**Uncharacterized protein KIAA1143 (KIAA1143) in Homo sapiens [Q96AT1] (entries 1 to 197 of 394)**

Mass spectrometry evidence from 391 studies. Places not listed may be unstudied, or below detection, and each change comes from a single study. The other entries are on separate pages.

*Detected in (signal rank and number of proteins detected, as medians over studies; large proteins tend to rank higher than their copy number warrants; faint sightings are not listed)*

mammary xenograft tumor (Homo sapiens with Mus musculus)	rank 1600 of 8100 (1 study)
T-ALL cells	rank 1300 of 4800 (2 studies, 1200 to 1300)
prostate cancer cells	rank 1900 of 9600 (1 study)
GSC456 glioblastoma stem cells	rank 1600 of 7000 (1 study)
H460 cells	rank 1600 of 6500 (1 study)
synovial fibroblasts	rank 940 of 2200 (1 study)
telencephalic organoids	rank 1600 of 5900 (1 study)
QBI-293 cells	rank 1700 of 7000 (1 study)
hematopoietic stem cells	rank 1200 of 3500 (1 study)
OCI-Ly1 cells	rank 1900 of 7900 (1 study)
Merkel cell carcinoma xenograft tumor (Homo sapiens with Mus musculus)	rank 2300 of 11000 (1 study)
mammary epithelial and breast cancer cell lines	rank 1500 of 4300 (1 study)
AMO-1 cells	rank 1200 of 2600 (1 study)
MOLT-4 cells	rank 1800 of 5600 (2 studies)
mobilized peripheral blood CD34+ cells	rank 2200 of 8300 (1 study)
VCaP cells	rank 2000 of 6300 (2 studies, 1400 to 2500)
HK-2 cells (Homo sapiens with Severe acute respiratory syndrome coronavirus 2)	rank 1700 of 4300 (1 study)
NIH:OVCAR-3 cells	rank 1800 of 4900 (1 study)
LM2 cells	rank 2200 of 7400 (1 study)
SK-MEL-147 cells	rank 2300 of 8000 (1 study)
neural progenitor cells	rank 2200 of 7300 (3 studies, 1500 to 4600)
HL-60 cells	rank 1900 of 5400 (3 studies, 1400 to 3700)
giant cell tumor of bone cells	rank 2200 of 7000 (1 study)
imBMEP-A cells	rank 1600 of 3500 (1 study)
BeWo b30 cells	rank 1700 of 4000 (1 study)
NCI-H1975 cells	rank 2400 of 7900 (1 study)
double-positive cells	rank 2000 of 5800 (1 study)
osteosarcoma cells	rank 2200 of 7100 (1 study)
KMS-34 cells	rank 1800 of 4700 (1 study)
neurons	rank 2000 of 5800 (1 study)
B-ALL cells	rank 1100 of 1800 (1 study)
OCI-AML2 cells	rank 2000 of 5200 (2 studies, 960 to 3000)
lymphoma cell lines	rank 2600 of 9100 (1 study)
BLM cells	rank 2400 of 7700 (1 study)
U1 cells (Homo sapiens with Human immunodeficiency virus 1)	rank 2200 of 6400 (1 study)
AC16 cells (Homo sapiens with Severe acute respiratory syndrome coronavirus 2)	rank 1900 of 4400 (1 study)
MD55A3 cells	rank 2500 of 7700 (1 study)
MFM223 and MDA-MB-231 cells	rank 2400 of 6900 (1 study)
leukemic stem/progenitor cells	rank 2600 of 7800 (1 study)
SK-N-SH cells (Homo sapiens with Severe acute respiratory syndrome coronavirus 2)	rank 2000 of 4600 (1 study)
SK-MEL-2 cells	rank 2400 of 6600 (1 study)
U937 cells	rank 2200 of 5400 (6 studies, 1000 to 2600)
embryoid bodies	rank 2500 of 7200 (1 study)
ES-2 cells	rank 2100 of 4800 (1 study)
IGROV1 cells	rank 2100 of 5200 (1 study)
NCI-H292 cells	rank 2300 of 6000 (1 study)
THP-1 cells	rank 2400 of 6100 (8 studies, middle half 2100 to 3000)
H9 embryonic stem cells	rank 2100 of 4600 (1 study)
thymus	rank 1700 of 3100 (1 study)
peripheral blood mononuclear cells	rank 2500 of 6300 (3 studies, 2000 to 4100)
HEK293T cells	rank 2500 of 6300 (20 studies, middle half 1700 to 4000)
K562 cells	rank 2700 of 6900 (17 studies, middle half 2000 to 3600)
RC-K8 cells	rank 2800 of 7800 (1 study)
SNU-C5 cells	rank 2900 of 8000 (1 study)
Huh7 cells (Homo sapiens with SARS coronavirus)	rank 2600 of 6500 (1 study)
ABC-1 cells	rank 1900 of 3300 (1 study)
NCI-H2030 cells	rank 2500 of 6200 (1 study)
NALM-6 cells	rank 2900 of 8100 (1 study)
LPS141 cells	rank 2600 of 6600 (1 study)
CD34+ hematopoietic stem/progenitor cells	rank 2700 of 7000 (1 study)
LNCaP AI cells	rank 2700 of 6700 (1 study)
Jurkat cells	rank 2700 of 6800 (11 studies, middle half 2200 to 4000)
OVCAR-8 cells	rank 2700 of 6600 (1 study)
HaCaT cells (Homo sapiens with Human alphaherpesvirus 1)	rank 2500 of 5800 (1 study)
Kasumi-1 cells	rank 2200 of 4500 (3 studies, 1500 to 3100)
fibroblasts (Homo sapiens with Human betaherpesvirus 5)	rank 2700 of 6900 (1 study)
NB4 cells	rank 2500 of 6000 (1 study)
SNU-C5 cells (Homo sapiens with Escherichia coli)	rank 3200 of 9100 (1 study)
bone marrow mesenchymal stem cells	rank 2800 of 7100 (1 study)
SW480 and SW620 cells	rank 2000 of 3700 (1 study)
A2780 cells	rank 2900 of 7300 (3 studies, 610 to 5400)
T47D cells	rank 2600 of 5600 (5 studies, 2000 to 3400)
embryonic stem cells	rank 3100 of 8100 (4 studies, 2000 to 3500)
22Rv1 cells	rank 2800 of 6700 (3 studies, 1200 to 3300)
pluripotent stem cells	rank 2600 of 5600 (1 study)
SK-N-BE(2) cells	rank 3000 of 7600 (1 study)
NBL-S cells	rank 2200 of 3900 (1 study)
PSN1 cells	rank 3300 of 8900 (1 study)
KM12L4a cells	rank 2600 of 5600 (1 study)
U2OS cells	rank 3000 of 7400 (7 studies, 1600 to 5200)
HEK293 cells	rank 3000 of 7200 (19 studies, middle half 2600 to 4100)
HFFF2 cells (Homo sapiens with Human betaherpesvirus 5)	rank 2900 of 6800 (1 study)
VL-17A cells	rank 2800 of 6100 (1 study)
induced pluripotent stem cells	rank 3200 of 7900 (7 studies, 690 to 4600)
KG-1a cells	rank 2800 of 6000 (1 study)
KM12C cells	rank 2900 of 6800 (1 study)
1BR3-hTERT cells	rank 3200 of 7400 (1 study)
PL-21 cells	rank 2800 of 5700 (1 study)
cultured cancer cells	rank 3400 of 8300 (1 study)
HUVEC-CS cells	rank 2900 of 5900 (1 study)
iPSC-derived cardiomyocyte differentiation culture	rank 2500 of 4400 (1 study)
HepG2 cells	rank 3400 of 7800 (7 studies, 3100 to 5200)
aortic endothelial cells	rank 3500 of 8600 (1 study)
OCI-AML3 cells	rank 2700 of 5200 (2 studies, 1700 to 3800)
BT-549 cells	rank 3200 of 7000 (3 studies, 2600 to 3500)
NLF cells	rank 2300 of 3600 (1 study)
tumor	rank 3000 of 6200 (1 study)
SIG-M5 cells	rank 2900 of 5800 (1 study)
HEL cells	rank 2900 of 5500 (1 study)
T2 cells	rank 2700 of 4700 (1 study)
Huh7 cells (Homo sapiens with MERS coronavirus)	rank 3200 of 6900 (1 study)
H1299 cells	rank 3400 of 7500 (2 studies, 3300 to 3400)
KM12SM cells	rank 3200 of 6700 (1 study)
HAP1 cells	rank 3300 of 7100 (9 studies, middle half 2900 to 3600)
T-REx-293 cells	rank 3700 of 8900 (1 study)
A375R cells	rank 2900 of 5600 (1 study)
EBC-1 cells	rank 3300 of 7100 (1 study)
RKO cells	rank 3300 of 7100 (4 studies, 2200 to 3800)
SW620 cells	rank 3200 of 6800 (3 studies, 3100 to 3400)
MEL202 R625G-DEG cells	rank 3500 of 7900 (1 study)
testis	rank 3000 of 5700 (1 study)
trophectoderm-like cells	rank 3700 of 8600 (1 study)
colon cancer cells	rank 3100 of 6100 (1 study)
LX-2 cells	rank 3400 of 7300 (2 studies, 2100 to 4600)
A375 cells	rank 3300 of 6800 (7 studies, 700 to 5400)
cancer cell lines	rank 3300 of 6900 (2 studies, 3000 to 3700)
JJN-3 cells	rank 3700 of 8400 (1 study)
HT-1080 cells	rank 3800 of 8900 (1 study)
melanoma cells	rank 3400 of 7400 (1 study)
KG-1 cells	rank 3100 of 6000 (1 study)
SW480 cells	rank 3600 of 8200 (4 studies, 2200 to 4700)
SiHa cells (Homo sapiens with Human papillomavirus type 16)	rank 2500 of 3900 (1 study)
AC16 cells	rank 3200 of 6500 (2 studies, 3200 to 3300)
RPTEC/TERT1 cells	rank 2600 of 4000 (1 study)
colon organoids	rank 3400 of 6800 (1 study)
T cells	rank 3000 of 5300 (2 studies, 2600 to 3300)
osteoblasts	rank 3400 of 7100 (1 study)
lentoid bodies	rank 3800 of 8700 (1 study)
SH-SY5Y cells	rank 3600 of 7500 (12 studies, middle half 2800 to 4100)
mesenchymal stem cells	rank 3600 of 7500 (1 study)
SET-2 cells	rank 3200 of 5900 (1 study)
iPSC-derived neuronal cells	rank 3600 of 7600 (1 study)
SKM-1 cells	rank 3200 of 6000 (1 study)
DLD-1 cells	rank 3900 of 8900 (3 studies, 3900 to 4300)
EOL-1 cells	rank 3200 of 5900 (1 study)
Mono-Mac-6 cells	rank 3200 of 6000 (1 study)
K029A cells	rank 3400 of 6600 (1 study)
LS174T cells	rank 3200 of 6000 (1 study)
LS180 cells	rank 4400 of 11000 (1 study)
HCT116 cells	rank 3500 of 6700 (16 studies, middle half 2900 to 3900)
aortic smooth muscle cells	rank 3100 of 5300 (1 study)
MV4-11 cells	rank 3500 of 6700 (5 studies, 920 to 5000)
Hs 578T cells	rank 3200 of 5500 (1 study)
ovarian clear cell carcinoma cells	rank 3300 of 6100 (1 study)
PANC-1 cells	rank 3900 of 8200 (2 studies, 3200 to 4500)
MM.1S cells	rank 3400 of 6400 (6 studies, 3000 to 4100)
MDA-MB-231 cells	rank 3300 of 5800 (16 studies, middle half 2600 to 3900)
JeKo-1 cells	rank 3200 of 5500 (1 study)
Ramos cells	rank 3500 of 6700 (2 studies, 2600 to 4400)
fibroblasts (Homo sapiens with human cytomegalovirus)	rank 3500 of 6600 (1 study)
THP-1 cells (Homo sapiens with Semliki Forest virus)	rank 3000 of 4900 (1 study)
brain endothelial cells	rank 4000 of 8500 (1 study)
endothelial colony forming cells	rank 4000 of 8300 (1 study)
OCI-AML5 cells	rank 3300 of 5900 (1 study)
MDA-MB-231-LM2 cells	rank 3300 of 5600 (1 study)
memory T cells	rank 3200 of 5500 (1 study)
A549 cells (Homo sapiens with Influenza A virus)	rank 3600 of 6800 (2 studies, 2200 to 5000)
RS4;11 cells	rank 3400 of 5800 (1 study)
dermal fibroblasts	rank 3700 of 7100 (2 studies, 2700 to 4800)
breast tumor	rank 3300 of 5700 (2 studies, 2900 to 3700)
ME-1 cells	rank 3400 of 5800 (1 study)
Huh7 xenograft tumor (Homo sapiens with Mus musculus)	rank 2900 of 4400 (1 study)
PLB-985 cells	rank 3400 of 5900 (1 study)
NCI-H23 cells	rank 3500 of 6100 (2 studies, 1900 to 5100)
Flp-In T-REx 293 cells	rank 4100 of 8300 (1 study)
HUVEC	rank 4100 of 8500 (3 studies, 3800 to 4500)
NB1 cells	rank 4100 of 8300 (2 studies, 3200 to 5000)
MM6 cells	rank 3500 of 5900 (1 study)
TEX cells	rank 3700 of 6800 (1 study)
Huh7 cells (Homo sapiens with Severe acute respiratory syndrome coronavirus 2)	rank 3500 of 5900 (2 studies, 2100 to 4800)
Ewing sarcoma xenograft tumors (Homo sapiens with Mus musculus)	rank 3400 of 5600 (1 study)
DAOY cells	rank 3800 of 7000 (1 study)
KBM-7 cells	rank 4000 of 7500 (1 study)
ML-2 cells	rank 3500 of 5800 (1 study)
SEM cells	rank 4100 of 8100 (1 study)
bladder cancer cell lines	rank 3200 of 4900 (1 study)
WM239A cells	rank 3900 of 7200 (1 study)
kidney endothelial cells	rank 4200 of 8500 (1 study)
HFFF-TERT fibroblasts (Homo sapiens with Human betaherpesvirus 5)	rank 3900 of 7000 (2 studies, 3700 to 4000)
esophagus	rank 3600 of 6000 (1 study)
OPM-2 cells	rank 4200 of 8100 (1 study)
iPSC-derived cardiomyocytes	rank 4900 of 11000 (1 study)
HEK293 Flp-In cells	rank 4300 of 8400 (1 study)
foreskin fibroblasts	rank 4000 of 7200 (1 study)
BE(2)-C cells	rank 4000 of 7400 (1 study)
RPMI-8226 cells	rank 3700 of 6200 (2 studies, 2100 to 5200)
cultured breast cell line	rank 3900 of 6900 (1 study)
prostate cancer organoids	rank 3900 of 7100 (1 study)
A431 cells	rank 4200 of 8000 (2 studies, 3600 to 4800)
Flp-In 293 cells	rank 4100 of 7700 (1 study)
BT-474 cells	rank 4100 of 7300 (2 studies, 3300 to 4800)
AML cells	rank 3700 of 6200 (2 studies, 3600 to 3900)
A549 cells	rank 4100 of 7400 (12 studies, middle half 3200 to 4500)
naive T cells	rank 3500 of 5400 (1 study)
MDA-MB-468 cells	rank 5000 of 11000 (1 study)
HT-29 cells	rank 4400 of 8300 (4 studies, 3400 to 5800)
LM3 cells	rank 3500 of 5300 (1 study)